## Gallus gallus DNA repair protein RAD51 homolog 1 (RAD51A)

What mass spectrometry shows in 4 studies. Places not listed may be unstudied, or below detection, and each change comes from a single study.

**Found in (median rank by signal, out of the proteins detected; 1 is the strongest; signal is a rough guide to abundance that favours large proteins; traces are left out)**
  bursa of Fabricius (Gallus gallus with Reticuloendotheliosis virus)  no. 2800 of 5600 (1 study)
  midbrain  no. 3200 of 5800 (1 study)
  DT40 cells  no. 3200 of 5100 (2 studies, 2300 to 4100)